## Homo sapiens MDM4 – Protein Mdm4 [O15151]

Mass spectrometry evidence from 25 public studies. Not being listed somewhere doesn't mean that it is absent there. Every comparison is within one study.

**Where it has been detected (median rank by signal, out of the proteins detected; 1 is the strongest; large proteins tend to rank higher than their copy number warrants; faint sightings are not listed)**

- LPS141 cells; rank 820 of 6600 (1 study)
- SK-MEL-2 cells; rank 1000 of 6600 (1 study)
- NCI-H2030 cells; rank 1300 of 6200 (1 study)
- colon cancer cells; rank 3900 of 6100 (1 study)
- luminal progenitor cells; rank 3900 of 5800 (1 study)
- HT-29 cells; rank 4700 of 7500 (1 study)
- SH-SY5Y cells; rank 5700 of 9400 (1 study)
- NB1 cells; rank 5500 of 8300 (2 studies, 4500 to 6500)
- HCT116 cells; rank 5900 of 8700 (3 studies, 3700 to 6600)

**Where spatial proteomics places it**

- cytosol (UniProt gives nucleus); HEK293 cells

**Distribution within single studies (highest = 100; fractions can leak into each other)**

- autonomic ganglia cancer cell lines 100, soft tissue cancer cell lines 21, thyroid cancer cells 16
- LCC2 cells 100, MCF7 cells 70, HCC1569 cells 55, HCC1187 cells 54, down to HCC1937 cells 45
- MN-60 cells 100, COG-LL-402h cells 93, REH cells 81, COG-LL-319h cells 71, down to PEER cells 20

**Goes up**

- embryoid body differentiation vs undifferentiated stem cells — embryoid bodies differentiated from human HS980 embryonic stem cells vs human HS980 embryonic stem cells — 1.6x (n=3)
- EZH2 inhibitor vs DMSO — human OCI-Ly18 diffuse large B cell lymphoma cells — quantified only in EZH2 inhibitor (n=4)

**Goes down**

- riboflavin-deficient vs 1 µM riboflavin medium, 144 h — human A375 melanoma cells — quantified only in riboflavin 144 h (n=5)
- EBV infection (2 days) vs uninfected — primary B cells isolated from human peripheral blood and cultured — 2.4x (n=3)
- EBV infection (4 days) vs uninfected — primary B cells isolated from human peripheral blood and cultured — 2.5x (n=3)
- EBV infection (7 days) vs uninfected — primary B cells isolated from human peripheral blood and cultured — 2.4x (n=3)
- EBV infection (14 days) vs uninfected — primary B cells isolated from human peripheral blood and cultured — 2.7x (n=3)
- EBV infection (28 days) vs uninfected — primary B cells isolated from human peripheral blood and cultured — 2.8x (n=3)
- DMAG-17 (3 days) vs untreated — proliferative early-passage human IMR90 lung fibroblasts — quantified only in untreated (n=3)
- day 7 of neuronal induction vs undifferentiated iPSCs — human iPSC-derived cells carrying doxycycline-inducible NGN2, cultured feeder-free — quantified only in iPSC (n=3)
- day 3 of neuronal differentiation vs undifferentiated iPSCs — human KOLF2.1J iPSCs differentiated into neurons in culture — 1.6x (n=5)
- day 7 of neuronal differentiation vs undifferentiated iPSCs — human KOLF2.1J iPSCs differentiated into neurons in culture — 3.1x (n=5)
- day 10 of neuronal differentiation vs undifferentiated iPSCs — human KOLF2.1J iPSCs differentiated into neurons in culture — 3.2x (n=5)
- day 14 of neuronal differentiation vs undifferentiated iPSCs — human KOLF2.1J iPSCs differentiated into neurons in culture — 3.7x (n=5); this study has 2 more such comparisons
- activation for 6 h vs unstimulated — human Jurkat T cells — 2.4x (n=3)
- tamoxifen-resistant (TAMR) vs parental, both serum-starved and unstimulated — human MCF7 breast cancer cells — 1.8x (n=3)
- long-term estrogen deprivation vs parental regular medium — human MCF7 breast cancer cells — 2x (n=3)
- 2% DMSO vs N2B27 medium without DMSO — human naive pluripotent stem cells differentiated in 2D culture toward trophectoderm — 1.6x

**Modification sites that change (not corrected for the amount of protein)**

- S340 phosphorylation (O15151): 10% serum (10 min) vs untreated — human ML-1 cells — 7.9x higher (n=4)
- T119 phosphorylation (O15151): additional 10% serum (10 min) vs untreated — human SU-DHL-4 cells — 2.8x higher (n=4)